Title: Ribose-phosphate pyrophosphokinase 1 (PRPS1) in Bos taurus

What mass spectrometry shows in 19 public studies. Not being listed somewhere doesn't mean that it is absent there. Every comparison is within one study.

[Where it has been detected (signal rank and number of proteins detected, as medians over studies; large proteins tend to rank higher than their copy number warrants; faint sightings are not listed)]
* MDBK cells  rank 530 of 3100 (1 study)
* MDBK cells (Bos taurus with Caprine alphaherpesvirus 1)  rank 550 of 3100 (1 study)
* anterior pituitary  rank 660 of 3800 (1 study)
* liver  rank 360 of 720 (1 study)
* arcuate nucleus  rank 930 of 4300 (1 study)
* testis  rank 1000 of 4400 (1 study)
* blastocyst  rank 790 of 2300 (1 study)
* kidney  rank 1200 of 5200 (1 study)
* myoblasts  rank 1100 of 4800 (1 study)
* granulosa cells  rank 1100 of 4100 (1 study)
* sperm  rank 750 of 1700 (3 studies, 700 to 1400)
* cumulus cells  rank 880 of 2100 (1 study)
* rumen epithelium  rank 1100 of 3000 (1 study)
* cerebral cortex  rank 740 of 1200 (1 study)
* vitreous humor  rank 800 of 1200 (1 study)
* corpus luteum  rank 1100 of 1700 (1 study)

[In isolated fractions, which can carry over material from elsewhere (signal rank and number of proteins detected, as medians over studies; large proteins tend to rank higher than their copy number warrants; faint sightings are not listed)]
* seminal plasma, extracellular vesicles  rank 320 of 1800 (1 study)
* ovarian cortex, decellularized extracellular matrix  rank 460 of 1900 (1 study)
* oviduct, decellularized extracellular matrix  rank 600 of 2500 (1 study)
* ovarian medulla, decellularized extracellular matrix  rank 570 of 2200 (1 study)

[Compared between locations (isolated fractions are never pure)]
* insoluble fraction of lens cortex fiber cells from bovine lenses | outer cortex region 2 vs inner cortex | 1.6x lower (n=4)